Title: rhea – Rhea, isoform B, Drosophila melanogaster

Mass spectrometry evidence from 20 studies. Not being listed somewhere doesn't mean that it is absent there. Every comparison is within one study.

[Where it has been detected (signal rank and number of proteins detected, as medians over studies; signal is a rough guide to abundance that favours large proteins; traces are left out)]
trachea | rank 35 of 700 (1 study)
S2R+ cells | rank 120 of 4200 (1 study)
female reproductive tract | rank 75 of 1700 (1 study)
midgut | rank 130 of 1900 (2 studies, 100 to 150)
testis | rank 400 of 5700 (1 study)
head | rank 540 of 5300 (3 studies, 300 to 1000)
flight muscle | rank 400 of 2200 (1 study)
S2 cells | rank 310 of 1400 (1 study)
S2 cells (Drosophila melanogaster with Cricket paralysis virus) | rank 320 of 1400 (1 study)
prepupa | rank 950 of 6900 (1 study)
whole body | rank 710 of 3100 (3 studies, 280 to 940)
larva | rank 920 of 5100 (2 studies, 850 to 990)
male accessory gland | rank 570 of 1500 (1 study)
embryo | rank 670 of 1600 (1 study)

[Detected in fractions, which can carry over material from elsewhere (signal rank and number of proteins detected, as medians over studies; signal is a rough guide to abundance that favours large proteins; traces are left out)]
S2 cells, lipid droplets | rank 660 of 4100 (1 study)

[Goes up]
dissected guts of adult male Drosophila melanogaster | P. entomophila infection (6 h) vs uninfected | 1.6× (n=5)
dissected guts of adult male Drosophila melanogaster | P. entomophila infection (16 h) vs uninfected | 2× (n=5)
dissected guts of adult female Drosophila melanogaster | P. entomophila infection (16 h) vs uninfected | 2.6× (n=5)
indirect flight muscles of adult Drosophila melanogaster | salm knockdown vs wild type | 1.8× (n=2)

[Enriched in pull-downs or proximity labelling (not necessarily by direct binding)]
co-immunoprecipitates from Drosophila melanogaster tissue | Sickie co-immunoprecipitation vs mCherry control | 16× (n=3)
nuclear extracts of Drosophila S2 cells | hangover-GFP anti-GFP IP vs untagged control anti-GFP IP | 2.6× (n=3)

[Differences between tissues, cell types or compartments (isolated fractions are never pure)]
Drosophila melanogaster | jump muscle vs flight muscle | 1.5× higher (n=2)